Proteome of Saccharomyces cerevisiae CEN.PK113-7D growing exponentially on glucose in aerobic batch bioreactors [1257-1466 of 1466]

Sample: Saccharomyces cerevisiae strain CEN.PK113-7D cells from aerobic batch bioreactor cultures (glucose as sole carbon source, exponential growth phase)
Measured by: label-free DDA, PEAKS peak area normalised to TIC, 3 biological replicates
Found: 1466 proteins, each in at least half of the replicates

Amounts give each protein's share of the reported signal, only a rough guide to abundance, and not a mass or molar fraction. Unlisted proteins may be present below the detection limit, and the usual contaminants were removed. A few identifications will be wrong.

TFS1 Carboxypeptidase Y inhibitor | 7.7 ppm, found in 2 of 3
CLA4 Serine/threonine-protein kinase CLA4 | 7.7 ppm
RSC3 Chromatin structure-remodeling complex protein RSC3 | 7.7 ppm
SKG3 Protein SKG3 | 7.7 ppm
PUS7 Multisubstrate pseudouridine synthase 7 | 7.6 ppm, found in 2 of 3
YAP1 AP-1-like transcription factor YAP1 | 7.6 ppm, found in 2 of 3
NBP2 NAP1-binding protein 2 | 7.5 ppm, found in 2 of 3
ZIM17 Mitochondrial protein import protein ZIM17 | 7.5 ppm, found in 2 of 3
VMA6 V-type proton ATPase subunit d | 7.5 ppm, found in 2 of 3
ADI1 Acireductone dioxygenase | 7.5 ppm, found in 2 of 3
RPL9B Large ribosomal subunit protein uL6B | 7.4 ppm
YCR087C-A UPF0743 protein YCR087C-A | 7.4 ppm, found in 2 of 3
UTP23 rRNA-processing protein UTP23 | 7.3 ppm
UGP1 UTP--glucose-1-phosphate uridylyltransferase | 7.3 ppm
SPC110 Spindle pole body component 110 | 7.3 ppm
YPK1 Serine/threonine-protein kinase YPK1 | 7.3 ppm
RSC4 Chromatin structure-remodeling complex subunit RSC4 | 7.2 ppm, found in 2 of 3
GCD7 Translation initiation factor eIF2B subunit beta | 7.2 ppm, found in 2 of 3
DIG1 Down-regulator of invasive growth 1 | 7.2 ppm
PSP2 Protein PSP2 | 7.2 ppm
GSH1 Glutamate--cysteine ligase | 7.1 ppm
LAP3 Cysteine proteinase 1, mitochondrial | 7.1 ppm, found in 2 of 3
GRH1 GRASP65 homolog protein 1 | 7.1 ppm
CBF1 Centromere-binding protein 1 | 7.1 ppm
MNN11 Probable alpha-1,6-mannosyltransferase MNN11 | 7 ppm
KTI12 Protein KTI12 | 7 ppm
SMM1 tRNA-dihydrouridine(20) synthase [NAD(P)+] | 6.9 ppm
CHS3 Chitin synthase 3 | 6.9 ppm, found in 2 of 3
CDC11 Cell division control protein 11 | 6.9 ppm
SRP14 Signal recognition particle subunit SRP14 | 6.9 ppm, found in 2 of 3
OPY2 Protein OPY2 | 6.9 ppm, found in 2 of 3
PSP1 Protein PSP1 | 6.8 ppm
BRE1 E3 ubiquitin-protein ligase BRE1 | 6.8 ppm, found in 2 of 3
RIB5 Riboflavin synthase | 6.7 ppm
REF2 RNA end formation protein 2 | 6.7 ppm
FAA3 Long-chain-fatty-acid--CoA ligase 3 | 6.7 ppm, found in 2 of 3
OST3 Dolichyl-diphosphooligosaccharide--protein glycosyltransferase subunit 3 | 6.7 ppm, found in 2 of 3
TCO89 Target of rapamycin complex 1 subunit TCO89 | 6.6 ppm
SUL1 Sulfate permease 1 | 6.5 ppm, found in 2 of 3
HSE1 Class E vacuolar protein-sorting machinery protein HSE1 | 6.5 ppm
RPB2 DNA-directed RNA polymerase II subunit RPB2 | 6.5 ppm
MRPL19 Large ribosomal subunit protein uL11m | 6.4 ppm
PEX14 Peroxisomal membrane protein PEX14 | 6.3 ppm
SRP40 Suppressor protein SRP40 | 6.3 ppm, found in 2 of 3
BUR6 Negative cofactor 2 complex subunit alpha | 6.2 ppm
MRC1 Mediator of replication checkpoint protein 1 | 6.2 ppm
GSF2 Glucose-signaling factor 2 | 6.2 ppm, found in 2 of 3
GFD1 mRNA transport factor GFD1 | 6.2 ppm
GLK1 Glucokinase-1 | 6.1 ppm
IOC2 ISWI one complex protein 2 | 6.1 ppm
SEC63 Protein translocation protein SEC63 | 6.1 ppm
GAL11 Mediator of RNA polymerase II transcription subunit 15 | 6.1 ppm
CGI121 EKC/KEOPS complex subunit CGI121 | 6 ppm, found in 2 of 3
AKL1 Serine/threonine-protein kinase AKL1 | 6 ppm
IKI3 Elongator complex protein 1 | 5.9 ppm, found in 2 of 3
VID27 Vacuolar import and degradation protein 27 | 5.9 ppm
PSD1 Phosphatidylserine decarboxylase proenzyme 1, mitochondrial | 5.9 ppm
UBX7 UBX domain-containing protein 7 | 5.9 ppm
PSE1 Importin subunit beta-3 | 5.9 ppm
SDO1 Ribosome maturation protein SDO1 | 5.9 ppm
SEC28 Coatomer subunit epsilon | 5.9 ppm
SEC24 Protein transport protein SEC24 | 5.8 ppm
YME2 Mitochondrial escape protein 2 | 5.8 ppm
SSQ1 Iron-sulfur cluster biogenesis chaperone, mitochondrial | 5.6 ppm
FET3 Iron transport multicopper oxidase FET3 | 5.6 ppm
YGR266W Uncharacterized protein YGR266W | 5.6 ppm
VPS5 Vacuolar protein sorting-associated protein 5 | 5.6 ppm
YCK2 Casein kinase I homolog 2 | 5.6 ppm, found in 2 of 3
GCY1 Glycerol 2-dehydrogenase (NADP(+)) | 5.6 ppm, found in 2 of 3
MIC19 MICOS complex subunit MIC19 | 5.5 ppm, found in 2 of 3
JSN1 Protein JSN1 | 5.5 ppm, found in 2 of 3
POL1 DNA polymerase alpha catalytic subunit A | 5.5 ppm
ELO2 Fatty acid elongase 2 | 5.5 ppm
SCH9 Serine/threonine-protein kinase SCH9 | 5.5 ppm, found in 2 of 3
RQC2 Ribosome quality control complex subunit 2 | 5.5 ppm
PET191 Mitochondrial protein PET191 | 5.5 ppm, found in 2 of 3
SEC17 Alpha-soluble NSF attachment protein | 5.4 ppm, found in 2 of 3
MRN1 RNA-binding protein MRN1 | 5.4 ppm, found in 2 of 3
HMG1 3-hydroxy-3-methylglutaryl-coenzyme A reductase 1 | 5.2 ppm
YLR413W Cell membrane protein YLR413W | 5.2 ppm
GON7 EKC/KEOPS complex subunit GON7 | 5.2 ppm
DPH2 2-(3-amino-3-carboxypropyl)histidine synthase subunit 2 | 5.2 ppm, found in 2 of 3
TUB4 Tubulin gamma chain | 5.2 ppm
DSD1 D-serine dehydratase | 5.1 ppm, found in 2 of 3
HSF1 Heat shock transcription factor | 5.1 ppm
YNL035C Uncharacterized WD repeat-containing protein YNL035C | 5.1 ppm, found in 2 of 3
YCR090C UPF0587 protein YCR090C | 5 ppm
GRX1 Glutaredoxin-1 | 5 ppm
GAT1 Transcriptional regulatory protein GAT1 | 5 ppm, found in 2 of 3
GGC1 Mitochondrial GTP/GDP carrier protein 1 | 4.9 ppm
NTH1 Cytosolic neutral trehalase | 4.8 ppm, found in 2 of 3
VTI1 t-SNARE VTI1 | 4.8 ppm, found in 2 of 3
UGA2 Succinate-semialdehyde dehydrogenase [NADP(+)] | 4.8 ppm
SET2 Histone-lysine N-methyltransferase, H3 lysine-36 specific | 4.7 ppm
IMH1 Golgin IMH1 | 4.7 ppm, found in 2 of 3
NOP4 Nucleolar protein 4 | 4.7 ppm
TRZ1 Ribonuclease Z | 4.6 ppm
GET2 Golgi to ER traffic protein 2 | 4.6 ppm
RPB10 DNA-directed RNA polymerases I, II, and III subunit RPABC5 | 4.5 ppm
CSS1 Secreted protein CSS1 | 4.5 ppm
SRP102 Signal recognition particle receptor subunit beta | 4.4 ppm, found in 2 of 3
GIM3 Prefoldin subunit 4 | 4.4 ppm, found in 2 of 3
NUP192 Nucleoporin NUP192 | 4.4 ppm, found in 2 of 3
HNM1 Choline transporter | 4.3 ppm, found in 2 of 3
RSC58 Chromatin structure-remodeling complex protein RSC58 | 4.2 ppm
SUA5 Threonylcarbamoyl-AMP synthase | 4.2 ppm
PCM1 Phosphoacetylglucosamine mutase | 4.2 ppm, found in 2 of 3
DMA2 E3 ubiquitin-protein ligase DMA2 | 4.2 ppm, found in 2 of 3
SEG1 Eisosome protein SEG1 | 4.2 ppm, found in 2 of 3
APL2 AP-1 complex subunit beta-1 | 4.2 ppm
RLP7 Ribosome biogenesis protein RLP7 | 4.1 ppm, found in 2 of 3
DHR2 Probable ATP-dependent RNA helicase DHR2 | 4.1 ppm, found in 2 of 3
GRE2 NADPH-dependent methylglyoxal reductase GRE2 | 4.1 ppm, found in 2 of 3
NAM2 Leucine--tRNA ligase, mitochondrial | 4.1 ppm, found in 2 of 3
EHT1 Medium-chain fatty acid ethyl ester synthase/esterase 2 | 4 ppm
SWI3 SWI/SNF complex subunit SWI3 | 3.9 ppm
GTB1 Glucosidase 2 subunit beta | 3.8 ppm, found in 2 of 3
CRC1 Mitochondrial carnitine carrier | 3.8 ppm, found in 2 of 3
SDH8 Succinate dehydrogenase assembly factor 4, mitochondrial | 3.8 ppm
KRE2 Glycolipid 2-alpha-mannosyltransferase | 3.8 ppm, found in 2 of 3
ENP1 Essential nuclear protein 1 | 3.8 ppm, found in 2 of 3
RRP45 Exosome complex component RRP45 | 3.7 ppm
YTA12 Mitochondrial inner membrane m-AAA protease component YTA12 | 3.7 ppm, found in 2 of 3
SUB1 RNA polymerase II transcriptional coactivator SUB1 | 3.7 ppm
MCM6 DNA replication licensing factor MCM6 | 3.7 ppm, found in 2 of 3
SRP72 Signal recognition particle subunit SRP72 | 3.6 ppm, found in 2 of 3
COX20 Cytochrome c oxidase assembly protein COX20, mitochondrial | 3.6 ppm
RRP8 25S rRNA (adenine(645)-N(1))-methyltransferase | 3.6 ppm, found in 2 of 3
TMA17 Translation machinery-associated protein 17 | 3.6 ppm, found in 2 of 3
VHS2 Protein VHS2 | 3.5 ppm
RPL13A Large ribosomal subunit protein eL13A | 3.5 ppm, found in 2 of 3
KCS1 Inositol hexakisphosphate kinase 1 | 3.5 ppm, found in 2 of 3
PPX1 Polyphosphatase | 3.5 ppm, found in 2 of 3
UBP14 Ubiquitin carboxyl-terminal hydrolase 14 | 3.4 ppm
RSC2 Chromatin structure-remodeling complex subunit RSC2 | 3.4 ppm, found in 2 of 3
MHR1 Large ribosomal subunit protein mL67 | 3.4 ppm, found in 2 of 3
BRR2 Pre-mRNA-splicing helicase BRR2 | 3.3 ppm, found in 2 of 3
NPT1 Nicotinate phosphoribosyltransferase | 3.3 ppm
TCB1 Tricalbin-1 | 3.3 ppm, found in 2 of 3
NOP14 Nucleolar complex protein 14 | 3.2 ppm
HYR1 Glutathione peroxidase-like peroxiredoxin HYR1 | 3.2 ppm, found in 2 of 3
RPB5 DNA-directed RNA polymerases I, II, and III subunit RPABC1 | 3.2 ppm
SCJ1 DnaJ-related protein SCJ1 | 3.2 ppm
RHO3 GTP-binding protein RHO3 | 3.2 ppm
CAJ1 Protein CAJ1 | 3.2 ppm, found in 2 of 3
SCT1 Glycerol-3-phosphate O-acyltransferase 1 | 3.1 ppm, found in 2 of 3
OSH2 Oxysterol-binding protein homolog 2 | 3.1 ppm
NUP145 Nucleoporin NUP145 | 3.1 ppm, found in 2 of 3
SEC7 ADP-ribosylation factor guanine nucleotide-exchange factor SEC7 | 3.1 ppm, found in 2 of 3
CRZ1 Transcriptional regulator CRZ1 | 3 ppm
YTA7 ATPase histone chaperone YTA7 | 3 ppm
USO1 Intracellular protein transport protein USO1 | 2.8 ppm
PSR1 Phosphatase PSR1 | 2.8 ppm, found in 2 of 3
RSC8 Chromatin structure-remodeling complex protein RSC8 | 2.7 ppm, found in 2 of 3
TIM44 Mitochondrial import inner membrane translocase subunit TIM44 | 2.7 ppm, found in 2 of 3
AVT1 Vacuolar amino acid transporter 1 | 2.7 ppm
IFH1 Protein IFH1 | 2.7 ppm
MCD1 Sister chromatid cohesion protein 1 | 2.7 ppm, found in 2 of 3
BNI4 Protein BNI4 | 2.6 ppm, found in 2 of 3
OAC1 Mitochondrial oxaloacetate transport protein | 2.6 ppm, found in 2 of 3
CTP1 Tricarboxylate transport protein | 2.6 ppm, found in 2 of 3
PTI1 Protein PTI1 | 2.6 ppm, found in 2 of 3
PBN1 Protein PBN1 | 2.6 ppm, found in 2 of 3
FPK1 Flippase kinase 1 | 2.6 ppm, found in 2 of 3
PEA2 Protein PEA2 | 2.5 ppm, found in 2 of 3
GDA1 Guanosine-diphosphatase | 2.5 ppm, found in 2 of 3
SMD3 Small nuclear ribonucleoprotein Sm D3 | 2.5 ppm, found in 2 of 3
SWI4 Regulatory protein SWI4 | 2.5 ppm, found in 2 of 3
MNN4 Mannosyltransferase regulator 4 | 2.4 ppm, found in 2 of 3
REP2 Partitioning protein REP2 | 2.3 ppm, found in 2 of 3
CEG1 mRNA-capping enzyme subunit alpha | 2.2 ppm, found in 2 of 3
OTU1 Ubiquitin thioesterase OTU1 | 2.2 ppm, found in 2 of 3
RNQ1 [PIN+] prion protein RNQ1 | 2.2 ppm
RGA1 Rho-type GTPase-activating protein 1 | 2.1 ppm, found in 2 of 3
STH1 Nuclear protein STH1/NPS1 | 2.1 ppm, found in 2 of 3
RSM22 Ribosome assembly protein RSM22, mitochondrial | 2.1 ppm, found in 2 of 3
PDC2 Protein PDC2 | 2.1 ppm
TAF5 SAGA complex/transcription factor TFIID complex subunit TAF5 | 2.1 ppm, found in 2 of 3
RNR1 Ribonucleoside-diphosphate reductase large chain 1 | 2.1 ppm, found in 2 of 3
NUD1 Protein NUD1 | 2 ppm, found in 2 of 3
UTP10 U3 small nucleolar RNA-associated protein 10 | 2 ppm, found in 2 of 3
NMT1 Glycylpeptide N-tetradecanoyltransferase | 2 ppm, found in 2 of 3
BOI2 BEM1-interacting protein 2 | 2 ppm
NOP19 Nucleolar protein 19 | 1.9 ppm, found in 2 of 3
TRS31 Trafficking protein particle complex subunit 31 | 1.9 ppm
SGM1 Protein SGM1 | 1.9 ppm
ECM16 Probable ATP-dependent RNA helicase DHR1 | 1.9 ppm, found in 2 of 3
STR3 Cystathionine beta-lyase | 1.8 ppm
MXR2 Peptide methionine sulfoxide reductase 2 | 1.8 ppm, found in 2 of 3
GLE2 mRNA export factor GLE2 | 1.8 ppm
GCD6 Translation initiation factor eIF2B subunit epsilon | 1.8 ppm, found in 2 of 3
TPO3 Polyamine transporter 3 | 1.8 ppm, found in 2 of 3
IMP4 U3 small nucleolar ribonucleoprotein protein IMP4 | 1.7 ppm, found in 2 of 3
NHA1 Na(+)/H(+) antiporter | 1.7 ppm, found in 2 of 3
TSR4 20S rRNA accumulation protein 4 | 1.7 ppm, found in 2 of 3
RUD3 GRIP domain-containing protein RUD3 | 1.6 ppm, found in 2 of 3
RPA14 DNA-directed RNA polymerase I subunit RPA14 | 1.6 ppm
NUP42 Nucleoporin NUP42 | 1.6 ppm, found in 2 of 3
MRPS28 Small ribosomal subunit protein uS15m | 1.5 ppm, found in 2 of 3
ROK1 ATP-dependent RNA helicase ROK1 | 1.5 ppm, found in 2 of 3
BCP1 Protein BCP1 | 1.3 ppm, found in 2 of 3
CEX1 Cytoplasmic export protein 1 | 1.2 ppm, found in 2 of 3
GLC7 Serine/threonine-protein phosphatase PP1-2 | 1.2 ppm
POL12 DNA polymerase alpha subunit B | 1.2 ppm, found in 2 of 3
MGM1 Dynamin-like GTPase MGM1, mitochondrial | 1.1 ppm
YLR287C Uncharacterized protein YLR287C | 1.1 ppm, found in 2 of 3
ECM14 Inactive metallocarboxypeptidase ECM14 | 0.97 ppm, found in 2 of 3
EBS1 Nonsense-mediated mRNA decay factor EBS1 | 0.87 ppm, found in 2 of 3
HBN1 Putative nitroreductase HBN1 | 0.61 ppm, found in 2 of 3
UBP1 Ubiquitin carboxyl-terminal hydrolase 1 | 0.39 ppm, found in 2 of 3